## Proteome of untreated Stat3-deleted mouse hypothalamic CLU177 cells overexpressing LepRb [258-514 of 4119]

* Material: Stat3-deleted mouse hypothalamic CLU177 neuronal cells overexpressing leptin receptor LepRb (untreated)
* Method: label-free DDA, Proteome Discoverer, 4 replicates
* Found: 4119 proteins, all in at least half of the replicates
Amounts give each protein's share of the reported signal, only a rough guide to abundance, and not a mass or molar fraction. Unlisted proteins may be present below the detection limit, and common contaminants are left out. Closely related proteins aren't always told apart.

* Nono, Non-POU domain-containing octamer-binding protein: 0.081%
* Eprs1, Bifunctional glutamate/proline--tRNA ligase: 0.081%
* Pcbp2, Poly(rC)-binding protein 2: 0.08%
* Ptbp1, Polypyrimidine tract-binding protein 1: 0.08%
* Ranbp1, Ran-specific GTPase-activating protein: 0.08%
* Eif2s3x, Eukaryotic translation initiation factor 2 subunit 3, X-linked: 0.08%
* Nap1l1, Nucleosome assembly protein 1-like 1: 0.079%
* Atl3, Atlastin-3: 0.079%
* Lrrc59, Leucine-rich repeat-containing protein 59: 0.078%
* Ppid, Peptidyl-prolyl cis-trans isomerase D: 0.078%
* Hyou1, Hypoxia up-regulated protein 1: 0.078%
* Actg1, Actin, cytoplasmic 2: 0.077%
* Psmc2, 26S proteasome regulatory subunit 7: 0.077%
* Eif3l, Eukaryotic translation initiation factor 3 subunit L: 0.077%
* Eif2s1, Eukaryotic translation initiation factor 2 subunit 1: 0.077%
* Rpl19, Large ribosomal subunit protein eL19: 0.076%
* Nedd4, E3 ubiquitin-protein ligase NEDD4: 0.076%
* Kif5b, Kinesin-1 heavy chain: 0.076%
* Epb41l2, Band 4.1-like protein 2: 0.076%
* Myof, Myoferlin: 0.076%
* Tagln, Transgelin: 0.075%
* Got2, Aspartate aminotransferase, mitochondrial: 0.075%
* Cnn2, Calponin-2: 0.075%
* Paics, Bifunctional phosphoribosylaminoimidazole carboxylase/phosphoribosylaminoimidazole succinocarboxamide synthetase: 0.074%
* Ppa1, Inorganic pyrophosphatase: 0.074%
* Rps15, Small ribosomal subunit protein uS19: 0.074%
* H2az2, Histone H2A.V: 0.073%
* Gmps, GMP synthase [glutamine-hydrolyzing]: 0.073%
* Caprin1, Caprin-1: 0.073%
* Ywhah, 14-3-3 protein eta: 0.073%
* Khsrp, Far upstream element-binding protein 2: 0.073%
* Akr1b1, Aldo-keto reductase family 1 member B1: 0.072%
* Ddx17, Probable ATP-dependent RNA helicase DDX17: 0.072%
* Iars1, Isoleucine--tRNA ligase, cytoplasmic: 0.072%
* Rab7a, Ras-related protein Rab-7a: 0.072%
* Itgb1, Integrin beta-1: 0.072%
* Impdh2, Inosine-5'-monophosphate dehydrogenase 2: 0.072%
* Rpl22, Large ribosomal subunit protein eL22: 0.072%
* Naca, Nascent polypeptide-associated complex subunit alpha, muscle-specific form: 0.072%
* Hnrnpc, Heterogeneous nuclear ribonucleoproteins C1/C2: 0.071%
* Rpl10, Large ribosomal subunit protein uL16: 0.071%
* Aars1, Alanine--tRNA ligase, cytoplasmic: 0.071%
* Ube2n, Ubiquitin-conjugating enzyme E2 N: 0.071%
* Lars1, Leucine--tRNA ligase, cytoplasmic: 0.071%
* Srsf3, Serine/arginine-rich splicing factor 3: 0.07%
* Akap12, A-kinase anchor protein 12: 0.07%
* Eif3b, Eukaryotic translation initiation factor 3 subunit B: 0.07%
* Mcm6, DNA replication licensing factor MCM6: 0.07%
* Cyb5r3, NADH-cytochrome b5 reductase 3: 0.069%
* Ugdh, UDP-glucose 6-dehydrogenase: 0.069%
* Ckap5, Cytoskeleton-associated protein 5: 0.069%
* Rpl30, Large ribosomal subunit protein eL30: 0.069%
* Upf1, Regulator of nonsense transcripts 1: 0.069%
* Rpl35, Large ribosomal subunit protein uL29: 0.068%
* Rpl9, Large ribosomal subunit protein uL6: 0.068%
* Calu, Calumenin: 0.068%
* Srrm2, Serine/arginine repetitive matrix protein 2: 0.068%
* Mcm5, DNA replication licensing factor MCM5: 0.068%
* Yars1, Tyrosine--tRNA ligase, cytoplasmic: 0.068%
* Prep, Prolyl endopeptidase: 0.067%
* Eftud2, 116 kDa U5 small nuclear ribonucleoprotein component: 0.067%
* Srsf2, Serine/arginine-rich splicing factor 2: 0.066%
* Ywhag, 14-3-3 protein gamma: 0.066%
* Gcn1, Stalled ribosome sensor GCN1: 0.066%
* Tardbp, TAR DNA-binding protein 43: 0.066%
* Tp53, Cellular tumor antigen p53: 0.066%
* Nasp, Nuclear autoantigenic sperm protein: 0.066%
* Ywhab, 14-3-3 protein beta/alpha: 0.066%
* Gdi2, Rab GDP dissociation inhibitor beta: 0.065%
* Esd, S-formylglutathione hydrolase: 0.065%
* Fus, RNA-binding protein FUS: 0.065%
* Septin7, Septin-7: 0.065%
* Rps26, Small ribosomal subunit protein eS26: 0.065%
* humanGLP1R_EGFP_fusion, Human GLP1R fused via 18-aa linker (464-481: EFCSRRYRGPGIHRPVAT) to EGFP (482-719, F64L/S65T variant, initiator Met omitted): 0.065%
* Mars1, Methionine--tRNA ligase, cytoplasmic: 0.065%
* Psmc6, 26S proteasome regulatory subunit 10B: 0.064%
* Pdlim5, PDZ and LIM domain protein 5: 0.064%
* Ganab, Neutral alpha-glucosidase AB: 0.064%
* Nme1, Nucleoside diphosphate kinase A: 0.064%
* Cdk1, Cyclin-dependent kinase 1: 0.063%
* Rtcb, RNA-splicing ligase RtcB homolog: 0.063%
* Nup85, Nuclear pore complex protein Nup85: 0.063%
* Capzb, F-actin-capping protein subunit beta: 0.063%
* Gspt1, Eukaryotic peptide chain release factor GTP-binding subunit ERF3A: 0.063%
* Eif4b, Eukaryotic translation initiation factor 4B: 0.063%
* Phb1, Prohibitin 1: 0.062%
* Glud1, Glutamate dehydrogenase 1, mitochondrial: 0.062%
* Rars1, Arginine--tRNA ligase, cytoplasmic: 0.062%
* Ctnnd1, Catenin delta-1: 0.062%
* Rpl21, Large ribosomal subunit protein eL21: 0.062%
* Mcm2, DNA replication licensing factor MCM2: 0.062%
* Ddb1, DNA damage-binding protein 1: 0.061%
* Por, NADPH--cytochrome P450 reductase: 0.061%
* Lrpprc, Leucine-rich PPR motif-containing protein, mitochondrial: 0.061%
* Srsf7, Serine/arginine-rich splicing factor 7: 0.061%
* Kars1, Lysine--tRNA ligase: 0.061%
* H1-4, Histone H1.4: 0.06%
* Khdrbs1, KH domain-containing, RNA-binding, signal transduction-associated protein 1: 0.06%
* Eif5, Eukaryotic translation initiation factor 5: 0.06%
* Eif2s2, Eukaryotic translation initiation factor 2 subunit 2: 0.06%
* Hdgf, Hepatoma-derived growth factor: 0.059%
* Gpi, Glucose-6-phosphate isomerase: 0.059%
* Ddx1, ATP-dependent RNA helicase DDX1: 0.059%
* Rbmxl1, RNA binding motif protein, X-linked-like-1: 0.058%
* Elavl1, ELAV-like protein 1: 0.058%
* H3c2, Histone H3.2: 0.058%
* Chd4, Chromodomain-helicase-DNA-binding protein 4: 0.058%
* Mapre1, Microtubule-associated protein RP/EB family member 1: 0.058%
* Anp32a, Acidic leucine-rich nuclear phosphoprotein 32 family member A: 0.058%
* Rrbp1, Ribosome-binding protein 1: 0.057%
* Atp2a2, Sarcoplasmic/endoplasmic reticulum calcium ATPase 2: 0.057%
* Myl12b, Myosin regulatory light chain 12B: 0.057%
* Atp1a1, Sodium/potassium-transporting ATPase subunit alpha-1: 0.057%
* Rpl32, Large ribosomal subunit protein eL32: 0.056%
* Hnrnpf, Heterogeneous nuclear ribonucleoprotein F: 0.056%
* Psmd13, 26S proteasome non-ATPase regulatory subunit 13: 0.056%
* Dnmt1, DNA (cytosine-5)-methyltransferase 1: 0.056%
* Eif3c, Eukaryotic translation initiation factor 3 subunit C: 0.056%
* Rbm3, RNA-binding protein 3: 0.056%
* Usp5, Ubiquitin carboxyl-terminal hydrolase 5: 0.056%
* Capns1, Calpain small subunit 1: 0.056%
* Cd44, CD44 antigen: 0.056%
* Dnaja2, DnaJ homolog subfamily A member 2: 0.055%
* Ppfibp1, Liprin-beta-1: 0.055%
* Hnrnpd, Heterogeneous nuclear ribonucleoprotein D0: 0.055%
* Txnl1, Thioredoxin-like protein 1: 0.055%
* Psma1, Proteasome subunit alpha type-1: 0.055%
* Slc25a4, ADP/ATP translocase 1: 0.055%
* Dctn1, Dynactin subunit 1: 0.054%
* Kpna2, Importin subunit alpha-1: 0.054%
* Gart, Trifunctional purine biosynthetic protein adenosine-3: 0.054%
* Nsun2, RNA cytosine C(5)-methyltransferase NSUN2: 0.054%
* Gsto1, Glutathione S-transferase omega-1: 0.054%
* Calm2, Calmodulin-2: 0.053%
* Myo1c, Unconventional myosin-Ic: 0.053%
* Dhx15, ATP-dependent RNA helicase DHX15: 0.053%
* Xpo1, Exportin-1: 0.053%
* Tars1, Threonine--tRNA ligase 1, cytoplasmic: 0.053%
* Umps, Uridine 5'-monophosphate synthase: 0.053%
* Mthfd1l, Monofunctional C1-tetrahydrofolate synthase, mitochondrial: 0.053%
* Ddx6, Probable ATP-dependent RNA helicase DDX6: 0.053%
* Cdc42, Cell division control protein 42 homolog: 0.053%
* Col1a1, Collagen alpha-1(I) chain: 0.052%
* Eif4h, Eukaryotic translation initiation factor 4H: 0.052%
* Tcof1, Treacle protein: 0.052%
* Ctps1, CTP synthase 1: 0.052%
* Oat, Ornithine aminotransferase, mitochondrial: 0.052%
* Septin11, Septin-11: 0.051%
* Nop56, Nucleolar protein 56: 0.051%
* Mtap, S-methyl-5'-thioadenosine phosphorylase: 0.051%
* Taldo1, Transaldolase: 0.051%
* Immt, MICOS complex subunit Mic60: 0.051%
* Idh3a, Isocitrate dehydrogenase [NAD] subunit alpha, mitochondrial: 0.051%
* Alyref, THO complex subunit 4: 0.051%
* Ilf3, Interleukin enhancer-binding factor 3: 0.051%
* U2af2, Splicing factor U2AF 65 kDa subunit: 0.05%
* Vdac1, Non-selective voltage-gated ion channel VDAC1: 0.05%
* Smc2, Structural maintenance of chromosomes protein 2: 0.05%
* Mdh1, Malate dehydrogenase, cytoplasmic: 0.05%
* Cd63, CD63 antigen: 0.05%
* Lgals3, Galectin-3: 0.05%
* Tpt1, Translationally-controlled tumor protein: 0.05%
* Srrt, Serrate RNA effector molecule homolog: 0.049%
* Clic4, Chloride intracellular channel protein 4: 0.049%
* Sae1, SUMO-activating enzyme subunit 1: 0.049%
* Dnaja1, DnaJ homolog subfamily A member 1: 0.049%
* Eif3e, Eukaryotic translation initiation factor 3 subunit E: 0.049%
* Cbx3, Chromobox protein homolog 3: 0.049%
* Sf3b1, Splicing factor 3B subunit 1: 0.049%
* Cycs, Cytochrome c, somatic: 0.049%
* Sh3gl1, Endophilin-A2: 0.049%
* Rplp2, Large ribosomal subunit protein P2: 0.049%
* Usp14, Ubiquitin carboxyl-terminal hydrolase 14: 0.049%
* Snrpa, U1 small nuclear ribonucleoprotein A: 0.048%
* Lgals1, Galectin-1: 0.048%
* Atp5po, ATP synthase peripheral stalk subunit OSCP, mitochondrial: 0.048%
* Cacybp, Calcyclin-binding protein: 0.048%
* Oxct1, Succinyl-CoA:3-ketoacid coenzyme A transferase 1, mitochondrial: 0.048%
* Raly, RNA-binding protein Raly: 0.048%
* Top2a, DNA topoisomerase 2-alpha: 0.048%
* Sars1, Serine--tRNA ligase, cytoplasmic: 0.048%
* Septin2, Septin-2: 0.048%
* Srm, Spermidine synthase: 0.048%
* Psip1, PC4 and SFRS1-interacting protein: 0.048%
* Psmd1, 26S proteasome non-ATPase regulatory subunit 1: 0.048%
* Rpn1, Dolichyl-diphosphooligosaccharide--protein glycosyltransferase subunit 1: 0.047%
* Tuba4a, Tubulin alpha-4A chain: 0.047%
* Ttll12, Tubulin--tyrosine ligase-like protein 12: 0.047%
* Hspb1, Heat shock protein beta-1: 0.046%
* Ranbp2, E3 SUMO-protein ligase RanBP2: 0.046%
* Copa, Coatomer subunit alpha: 0.046%
* Septin9, Septin-9: 0.046%
* Col1a2, Collagen alpha-2(I) chain: 0.046%
* P4ha1, Prolyl 4-hydroxylase subunit alpha-1: 0.046%
* Vps35, Vacuolar protein sorting-associated protein 35: 0.046%
* Rps24, Small ribosomal subunit protein eS24: 0.046%
* Ube2l3, Ubiquitin-conjugating enzyme E2 L3: 0.046%
* Eif3j2, Eukaryotic translation initiation factor 3 subunit J-B: 0.045%
* Abcf2, ATP-binding cassette sub-family F member 2: 0.045%
* Sec31a, Protein transport protein Sec31A: 0.045%
* Supt16h, FACT complex subunit SPT16: 0.045%
* Ehd1, EH domain-containing protein 1: 0.045%
* Snrpd2, Small nuclear ribonucleoprotein Sm D2: 0.045%
* Ppm1g, Protein phosphatase 1G: 0.045%
* Ube2i, SUMO-conjugating enzyme UBC9: 0.045%
* Ola1, Obg-like ATPase 1: 0.045%
* Cdc37, Hsp90 co-chaperone Cdc37: 0.045%
* Prmt1, Protein arginine N-methyltransferase 1: 0.044%
* Eif3g, Eukaryotic translation initiation factor 3 subunit G: 0.044%
* Akr1b8, Aldose reductase-related protein 2: 0.044%
* Etf1, Eukaryotic peptide chain release factor subunit 1: 0.044%
* Hnrnpa0, Heterogeneous nuclear ribonucleoprotein A0: 0.043%
* Txnrd1, Thioredoxin reductase 1, cytoplasmic: 0.043%
* Tpp2, Tripeptidyl-peptidase 2: 0.043%
* Puf60, Poly(U)-binding-splicing factor PUF60: 0.043%
* Bop1, Ribosome biogenesis protein BOP1: 0.043%
* Gclm, Glutamate--cysteine ligase regulatory subunit: 0.043%
* Eif4a3, Eukaryotic initiation factor 4A-III: 0.043%
* Rcc2, Protein RCC2: 0.043%
* Niban2, Protein Niban 2: 0.043%
* Psme1, Proteasome activator complex subunit 1: 0.042%
* Psmc5, 26S proteasome regulatory subunit 8: 0.042%
* Psmc4, 26S proteasome regulatory subunit 6B: 0.042%
* Trap1, Heat shock protein 75 kDa, mitochondrial: 0.042%
* Tpm3, Tropomyosin alpha-3 chain: 0.042%
* Copb1, Coatomer subunit beta: 0.042%
* Ssrp1, FACT complex subunit SSRP1: 0.042%
* Aldh18a1, Delta-1-pyrroline-5-carboxylate synthase: 0.042%
* Uhrf1, E3 ubiquitin-protein ligase UHRF1: 0.041%
* Top1, DNA topoisomerase 1: 0.041%
* Smarca5, SWI/SNF-related matrix-associated actin-dependent regulator of chromatin subfamily A member 5: 0.041%
* Anp32b, Acidic leucine-rich nuclear phosphoprotein 32 family member B: 0.041%
* Skic8, Superkiller complex protein 8: 0.041%
* Rpn2, Dolichyl-diphosphooligosaccharide--protein glycosyltransferase subunit 2: 0.041%
* Exosc4, Exosome complex component RRP41: 0.041%
* Eif4e, Eukaryotic translation initiation factor 4E: 0.041%
* Sdha, Succinate dehydrogenase [ubiquinone] flavoprotein subunit, mitochondrial: 0.04%
* Psma7, Proteasome subunit alpha type-7: 0.04%
* H2ac21, Histone H2A type 2-B: 0.04%
* Phb2, Prohibitin-2: 0.04%
* Csde1, Cold shock domain-containing protein E1: 0.04%
* Prpf19, Pre-mRNA-processing factor 19: 0.04%
* Rbm8a, RNA-binding protein 8A: 0.04%
* S100a10, Protein S100-A10: 0.04%
* Hadha, Trifunctional enzyme subunit alpha, mitochondrial: 0.04%
* Arpc1b, Actin-related protein 2/3 complex subunit 1B: 0.04%
* Maged1, Melanoma-associated antigen D1: 0.04%
* Eif3i, Eukaryotic translation initiation factor 3 subunit I: 0.04%
* Rsl1d1, Ribosomal L1 domain-containing protein 1: 0.039%
* Rps12, Small ribosomal subunit protein eS12: 0.039%
* Sarnp, SAP domain-containing ribonucleoprotein: 0.039%
* Adk, Adenosine kinase: 0.039%
* Coro1c, Coronin-1C: 0.039%
* Sqstm1, Sequestosome-1: 0.039%
* Api5, Apoptosis inhibitor 5: 0.039%
* Vwa5a, von Willebrand factor A domain-containing protein 5A: 0.039%
* Fkbp10, Peptidyl-prolyl cis-trans isomerase FKBP10: 0.039%